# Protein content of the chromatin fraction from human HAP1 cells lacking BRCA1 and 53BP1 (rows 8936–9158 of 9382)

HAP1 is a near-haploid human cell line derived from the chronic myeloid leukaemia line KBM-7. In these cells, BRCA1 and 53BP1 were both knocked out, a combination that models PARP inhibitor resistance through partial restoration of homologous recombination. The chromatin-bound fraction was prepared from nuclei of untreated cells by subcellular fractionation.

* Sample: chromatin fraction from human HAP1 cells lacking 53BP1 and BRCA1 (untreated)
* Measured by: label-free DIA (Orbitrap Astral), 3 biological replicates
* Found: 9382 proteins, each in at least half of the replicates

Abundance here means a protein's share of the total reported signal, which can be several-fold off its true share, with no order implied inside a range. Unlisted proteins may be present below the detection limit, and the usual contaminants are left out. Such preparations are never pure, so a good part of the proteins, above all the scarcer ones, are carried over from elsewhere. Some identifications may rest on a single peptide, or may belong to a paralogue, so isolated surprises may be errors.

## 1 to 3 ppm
A disintegrin and metalloproteinase with thrombospondin motifs 2 (ADAMTS2): known location: secreted and extracellular space; Adenylate cyclase type 2 (ADCY2): known location: membrane and cell membrane; Adiponectin receptor protein 1 (ADIPOR1): known location: cell membrane; A-kinase anchor protein 5 (AKAP5): known location: postsynaptic recycling endosome membrane and cell projection; A-kinase anchor protein 7 isoform gamma (AKAP7): known location: nucleus and cytoplasm; Amphoterin-induced protein 1 (AMIGO1): known location: cell membrane and perikaryon; Protein AMN1 homolog (AMN1); Mineralization regulator ANKH (ANKH): known location: cell membrane; Ankyrin repeat family A protein 2 (ANKRA2): known location: cytoplasm and cytoskeleton; Ankyrin repeat domain-containing protein 12 (ANKRD12): known location: nucleus; Rho guanine nucleotide exchange factor 10-like protein (ARHGEF10L): known location: cytoplasm; Astrotactin-2 (ASTN2): known location: membrane and perikaryon; Potassium-transporting ATPase alpha chain 1 (ATP4A): known location: apical cell membrane; ATP synthase subunit C lysine N-methyltransferase (ATPSCKMT): known location: mitochondrion; Ataxin-7-like protein 1 (ATXN7L1); RNA 5'-monophosphate methyltransferase (BCDIN3D): known location: cytoplasm; BEN domain-containing protein 4 (BEND4); Protein aurora borealis (BORA).
Uncharacterized protein C1orf21 (C1orf21); Complement C1r subcomponent-like protein (C1RL): known location: secreted; Caspase-9 (CASP9); Coiled-coil domain-containing protein 102A (CCDC102A); Coiled-coil domain-containing protein 112 (CCDC112): known location: cytoplasm and cytoskeleton; Coiled-coil domain-containing protein 178 (CCDC178); Cyclin-A1 (CCNA1): known location: nucleus; Cyclin-F (CCNF): known location: nucleus and cytoplasm; Dual specificity protein phosphatase CDC14A (CDC14A): known location: nucleus and cytoplasm; Cyclin-dependent kinase 4 inhibitor D (CDKN2D): known location: nucleus and cytoplasm; Cell adhesion molecule CEACAM1 (CEACAM1): known location: cell membrane and lateral cell membrane; Centrosomal protein of 95 kDa (CEP95): known location: cytoplasm and cytoskeleton; Glutathione-specific gamma-glutamylcyclotransferase 1 (CHAC1): known location: cytoplasm and cytosol; Coiled-coil-helix-coiled-coil-helix domain-containing protein 7 (CHCHD7): known location: mitochondrion; Calsyntenin-3 (CLSTN3): known location: postsynaptic cell membrane and endoplasmic reticulum; Contactin-associated protein-like 3 (CNTNAP3): known location: cell membrane and secreted; Catechol O-methyltransferase domain-containing protein 1 (COMTD1): known location: membrane; cAMP-responsive element modulator (CREM): known location: nucleus and cytoplasm.
5' exonuclease Apollo (DCLRE1B): known location: chromosome and telomere; Ectodysplasin-A receptor-associated adapter protein (EDARADD): known location: cytoplasm; Ecto-NOX disulfide-thiol exchanger 2 (ENOX2/ENOX1): known location: cell membrane and secreted; Endogenous retrovirus group K member 24 Gag polyprotein (ERVK-24/ERVK-10): known location: cell membrane; Espin (ESPN): known location: cytoplasm and cytoskeleton; Ewing's tumor-associated antigen 1 (ETAA1): known location: nucleus; Protein FAM135A (FAM135A); Protein FAM47E (FAM47E): known location: nucleus and chromosome; FHF complex subunit HOOK-interacting protein 1A (FHIP1A); Fidgetin (FIGN): known location: nucleus and cytoplasm; Forkhead box protein D2 (FOXD2): known location: nucleus; Forkhead box protein O1 (FOXO1): known location: cytoplasm and nucleus; Extracellular matrix organizing protein FRAS1 (FRAS1): known location: cell membrane; FERM domain-containing protein 4A (FRMD4A): known location: cytoplasm and cytoskeleton; Acidic amino acid decarboxylase GADL1 (GADL1); Polypeptide N-acetylgalactosaminyltransferase 10 (GALNT10): known location: Golgi; GRB2-associated and regulator of MAPK protein 2 (GAREM2); Glucose-fructose oxidoreductase domain-containing protein 1 (GFOD1): known location: secreted.
Transcriptional activator GLI3 (GLI3): known location: nucleus and cytoplasm; Glycerate kinase (GLYCTK): known location: cytoplasm and mitochondrion; G-protein coupled receptor 35 (GPR35): known location: cell membrane; G-protein coupled receptor family C group 5 member D (GPRC5D): known location: cell membrane; GRAM domain-containing protein 2B (GRAMD2B); Grainyhead-like protein 1 homolog (GRHL1): known location: nucleus; Glutamate receptor ionotropic, NMDA 2D (GRIN2D): known location: cell membrane and postsynaptic cell membrane; Glucoside xylosyltransferase 2 (GXYLT2): known location: membrane; Glycophorin-C (GYPC): known location: cell membrane; Histone H2B type 1-D (H2BC5): known location: nucleus and chromosome; E3 ubiquitin-protein ligase HACE1 (HACE1): known location: Golgi and cytoplasm; Hexosaminidase D (HEXD): known location: cytoplasm and nucleus; Hepatocyte nuclear factor 4-gamma (HNF4G): known location: nucleus; Heparan-sulfate 6-O-sulfotransferase 1 (HS6ST1): known location: membrane; Gamma-interferon-inducible lysosomal thiol reductase (IFI30): known location: secreted and lysosome; Intraflagellar transport protein 20 homolog (IFT20): known location: Golgi and cytoplasm; Immunoglobulin superfamily member 1 (IGSF1): known location: membrane and secreted; Interleukin-31 receptor subunit alpha (IL31RA): known location: cell membrane and presynaptic cell membrane.
Phosphatidylinositol polyphosphate 5-phosphatase type IV (INPP5E): known location: cytoplasm and cytoskeleton; Integrin beta-8 (ITGB8): known location: cell membrane; Inositol 1,4,5-trisphosphate receptor-interacting protein-like 1 (ITPRIPL1): known location: cell membrane; Tyrosine-protein kinase JAK3 (JAK3): known location: endomembrane system and cytoplasm; Bifunctional peptidase and (3S)-lysyl hydroxylase JMJD7 (JMJD7): known location: nucleus and cytoplasm; Josephin-1 (JOSD1): known location: cell membrane and cytoplasm; Calcium-activated potassium channel subunit beta-4 (KCNMB4): known location: membrane; Uncharacterized protein KIAA0232 (KIAA0232); Krueppel-like factor 10 (KLF10): known location: nucleus; Krueppel-like factor 12 (KLF12): known location: nucleus; Kelch-like protein 21 (KLHL21): known location: cytoplasm and cytoskeleton; Kelch-like protein 24 (KLHL24): known location: perikaryon and cell projection; Neural cell adhesion molecule L1 (L1CAM): known location: cell membrane and cell projection; Layilin (LAYN): known location: membrane; Leiomodin-1 (LMOD1): known location: cytoplasm and myofibril; Leucine-rich repeats and immunoglobulin-like domains protein 1 (LRIG1): known location: cell membrane; Leucine-rich repeats and immunoglobulin-like domains protein 2 (LRIG2): known location: cell membrane and cytoplasm; Leucine-rich repeat and coiled-coil domain-containing protein 1 (LRRCC1): known location: cytoplasm and cytoskeleton.
Leucine-rich repeat transmembrane neuronal protein 3 (LRRTM3): known location: cell membrane and postsynaptic cell membrane; LysM and putative peptidoglycan-binding domain-containing protein 3 (LYSMD3): known location: cell membrane and Golgi; E3 ubiquitin-protein ligase MIB2 (MIB2): known location: cytoplasm and endosome; Calcium uptake protein 3, mitochondrial (MICU3): known location: mitochondrion; Mirror-image polydactyly gene 1 protein (MIPOL1); Muscular LMNA-interacting protein (MLIP): known location: nucleus and pml body; Matrix metalloproteinase-15 (MMP15): known location: membrane; Metallophosphoesterase MPPED2 (MPPED2); Large ribosomal subunit protein mL42 (MRPL42): known location: mitochondrion; Homeobox protein MSX-2 (MSX2): known location: nucleus; NADH-ubiquinone oxidoreductase chain 4 (MT-ND4): known location: mitochondrion; Microtubule cross-linking factor 3 (MTCL3): known location: membrane; Metal regulatory transcription factor 1 (MTF1): known location: nucleus and cytoplasm; Myocilin (MYOC): known location: secreted and Golgi; NEDD4-binding protein 2-like 2 (N4BP2L2); Protein NDRG1 (NDRG1): known location: cytoplasm and cytosol; Protein NDRG4 (NDRG4): known location: cytoplasm and cytosol; Bifunctional heparan sulfate N-deacetylase/N-sulfotransferase 2 (NDST2): known location: Golgi.
Neuropilin and tolloid-like protein 2 (NETO2): known location: membrane; Nephronectin (NPNT): known location: secreted and extracellular space; Neuronal cell adhesion molecule (NRCAM): known location: cell membrane and cell projection; NMDA receptor synaptonuclear signaling and neuronal migration factor (NSMF): known location: nucleus and cytoplasm; Osteopetrosis-associated transmembrane protein 1 (OSTM1): known location: lysosome; OTU domain-containing protein 1 (OTUD1); Progestin and adipoQ receptor family member 3 (PAQR3): known location: Golgi; PCNA-interacting partner (PARPBP): known location: cytoplasm and nucleus; Protocadherin alpha-4 (PCDHA4): known location: cell membrane; ATP-dependent DNA helicase PIF1 (PIF1): known location: nucleus and mitochondrion; Zinc finger protein PLAGL2 (PLAGL2): known location: nucleus; 1-phosphatidylinositol 4,5-bisphosphate phosphodiesterase beta-1 (PLCB1): known location: nucleus and cytoplasm; Plexin-B1 (PLXNB1): known location: cell membrane and secreted; Protein PMS2CL (PMS2CL); Putative postmeiotic segregation increased 2-like protein 11 (PMS2P11); DNA polymerase eta (POLH): known location: nucleus; DNA-directed RNA polymerase I subunit RPA12 (POLR1H): known location: nucleus and nucleolus; DNA-directed RNA polymerase III subunit RPC10 (POLR3K): known location: nucleus.
POU domain, class 3, transcription factor 2 (POU3F2): known location: nucleus; Protein phosphatase 1 regulatory subunit 15B (PPP1R15B); Protein phosphatase 1 regulatory subunit 3F (PPP1R3F): known location: membrane; Major prion protein (PRNP): known location: cell membrane and Golgi; Proline-rich protein 3 (PRR3); Presenilin-2 (PSEN2): known location: endoplasmic reticulum and Golgi; Tyrosine-protein phosphatase non-receptor type 3 (PTPN3): known location: cell membrane and cytoplasm; RING finger and CHY zinc finger domain-containing protein 1 (RCHY1): known location: nucleus and cytoplasm; Transcription factor RelB (RELB): known location: nucleus and cytoplasm; Tumor necrosis factor receptor superfamily member 19L (RELT): known location: cell membrane and cytoplasm; Regulator of G-protein signaling 18 (RGS18): known location: cytoplasm; Rhomboid domain-containing protein 3 (RHBDD3): known location: membrane; N-acetylaspartylglutamate synthase A (RIMKLA): known location: cytoplasm; Ras and Rab interactor 3 (RIN3): known location: cytoplasm and cytoplasmic vesicle; Regulator of microtubule dynamics protein 2 (RMDN2): known location: membrane and cytoplasm; Rho-related GTP-binding protein RhoN (RND2): known location: cytoplasmic vesicle and secretory vesicle; E3 ubiquitin-protein ligase Arkadia (RNF111): known location: nucleus and cytoplasm; Ribosomal protein S6 kinase alpha-6 (RPS6KA6): known location: cytoplasm and cytosol.
Reticulon-1 (RTN1): known location: endoplasmic reticulum and Golgi; Ryanodine receptor 1 (RYR1): known location: sarcoplasmic reticulum membrane; SAYSvFN domain-containing protein 1 (SAYSD1): known location: endoplasmic reticulum and cytoplasmic vesicle membrane; Serpin B7 (SERPINB7): known location: cytoplasm; Histone-lysine N-methyltransferase SETD5 (SETD5): known location: nucleus and chromosome; Scm-like with four MBT domains protein 1 (SFMBT1): known location: nucleus; SH2B adapter protein 1 (SH2B1): known location: cytoplasm and membrane; SH2 domain-containing protein 5 (SH2D5): known location: postsynaptic density; SID1 transmembrane family member 2 (SIDT2): known location: lysosome and cell membrane; P3 protein (SLC10A3): known location: membrane; Sodium/bile acid cotransporter 7 (SLC10A7): known location: cell membrane and endoplasmic reticulum; Monocarboxylate transporter 13 (SLC16A13): known location: Golgi and cell membrane; Monocarboxylate transporter 2 (SLC16A7): known location: cell membrane and basolateral cell membrane; Mitoferrin-2 (SLC25A28): known location: mitochondrion; Kidney mitochondrial carrier protein 1 (SLC25A30): known location: mitochondrion; Solute carrier family 25 member 35 (SLC25A35): known location: mitochondrion; Mitochondrial glycine transporter (SLC25A38): known location: mitochondrion; Solute carrier family 25 member 44 (SLC25A44): known location: mitochondrion.
Solute carrier family 2, facilitated glucose transporter member 8 (SLC2A8): known location: cell membrane and cytoplasmic vesicle membrane; High affinity copper uptake protein 1 (SLC31A1): known location: cell membrane and early endosome membrane; UDP-N-acetylglucosamine transporter (SLC35A3): known location: Golgi; Solute carrier family 35 member G1 (SLC35G1): known location: cell membrane and endoplasmic reticulum; Solute carrier organic anion transporter family member 3A1 (SLCO3A1): known location: basolateral cell membrane and apical cell membrane; SMC5-SMC6 complex localization factor protein 1 (SLF1): known location: nucleus and cytoplasm; E3 ubiquitin-protein ligase SMURF1 (SMURF1): known location: cytoplasm and cell membrane; Sorting nexin-19 (SNX19): known location: early endosome membrane and cytoplasmic vesicle membrane; Speriolin-like protein (SPATC1L): known location: cytoplasm; DNA repair-scaffolding protein (SPIDR): known location: nucleus; Calcium-responsive transactivator (SS18L1): known location: nucleus and chromosome; StAR-related lipid transfer protein 3 (STARD3): known location: late endosome membrane; Storkhead-box protein 2 (STOX2); Telomerase protein component 1 (TEP1): known location: nucleus and chromosome; TIR domain-containing adapter molecule 1 (TICAM1): known location: cytoplasmic vesicle and autophagosome; Tigger transposable element-derived protein 5 (TIGD5): known location: nucleus; TM2 domain-containing protein 1 (TM2D1): known location: membrane; Transmembrane and coiled-coil domain-containing protein 4 (TMCO4): known location: membrane.
Transmembrane protein 178B (TMEM178B): known location: membrane; Transmembrane protein 231 (TMEM231): known location: cell projection and cilium membrane; Protein O-mannosyl-transferase TMTC2 (TMTC2): known location: membrane and endoplasmic reticulum; Tensin-1 (TNS1): known location: cell surface and cell junction; Translocating chain-associated membrane protein 2 (TRAM2): known location: membrane; Tetraspanin-4 (TSPAN4): known location: cell membrane; Thiosulfate sulfurtransferase/rhodanese-like domain-containing protein 2 (TSTD2); Tubulin polyglutamylase TTLL5 (TTLL5): known location: cell projection and cilium; Tubby-related protein 4 (TULP4): known location: cytoplasm; Serine/threonine-protein kinase Kist (UHMK1): known location: nucleus; Ubl carboxyl-terminal hydrolase 18 (USP18): known location: cytoplasm and nucleus; Undifferentiated embryonic cell transcription factor 1 (UTF1): known location: nucleus; Tubulinyl-Tyr carboxypeptidase 2 (VASH2): known location: cytoplasm and secreted; Ventral anterior homeobox 2 (VAX2): known location: nucleus; Protein N-lysine methyltransferase METTL21D (VCPKMT): known location: cytoplasm; Villin-1 (VIL1): known location: cytoplasm and cytoskeleton; WD repeat-containing protein 53 (WDR53); Zinc finger and BTB domain-containing protein 17 (ZBTB17): known location: nucleus.
Zinc finger CCHC domain-containing protein 14 (ZCCHC14); Zinc finger CCHC domain-containing protein 24 (ZCCHC24); Palmitoyltransferase ZDHHC18 (ZDHHC18): known location: Golgi; Palmitoyltransferase ZDHHC21 (ZDHHC21): known location: Golgi and cell membrane; Palmitoyltransferase ZDHHC7 (ZDHHC7): known location: Golgi; Zinc finger protein 14 homolog (ZFP14/ZFP30): known location: nucleus; Zinc finger protein 69 homolog B (ZFP69B/ZNF148): known location: nucleus; Zinc finger protein ZFPM1 (ZFPM1): known location: nucleus; Pancreatic adenocarcinoma up-regulated factor (ZG16B): known location: secreted and cytoplasm; 5'-3' DNA helicase ZGRF1 (ZGRF1): known location: nucleus; Zinc finger protein 16 (ZNF16): known location: nucleus; Zinc finger protein 213 (ZNF213): known location: nucleus; Zinc finger protein 214 (ZNF214): known location: nucleus; Zinc finger protein 224 (ZNF224/ZNF225): known location: nucleus; Zinc finger protein 275 (ZNF275): known location: nucleus; Zinc finger protein 319 (ZNF319): known location: nucleus; Zinc finger protein 367 (ZNF367): known location: nucleus; Zinc finger protein 45 (ZNF45): known location: nucleus.
Zinc finger protein 652 (ZNF652): known location: nucleus; Zinc finger protein 746 (ZNF746): known location: cytoplasm and nucleus; Zinc finger protein 770 (ZNF770): known location: nucleus; Zinc finger protein 839 (ZNF839); Zinc finger protein 845 (ZNF845): known location: nucleus; Zinc finger and SCAN domain-containing protein 21 (ZSCAN21): known location: nucleus; Zinc finger and SCAN domain-containing protein 26 (ZSCAN26): known location: nucleus.